**FA 36:1**

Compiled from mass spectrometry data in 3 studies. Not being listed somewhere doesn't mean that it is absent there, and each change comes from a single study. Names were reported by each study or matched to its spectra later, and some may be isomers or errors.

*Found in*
ear skin (Mus musculus)	2 studies
leaf (Lactuca sativa)	1 study
adrenal gland (Mus musculus)	1 study
brown adipose tissue (Mus musculus)	1 study
feces (Mus musculus)	1 study
small intestine (Mus musculus)	1 study

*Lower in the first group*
Spade vs wild type at 8 weeks [ear skin of mice at 8 weeks of age]: 1.5-fold (n=4)
Spade vs wild type at 10 weeks [ear skin of mice at 10 weeks of age]: 2-fold (n=3)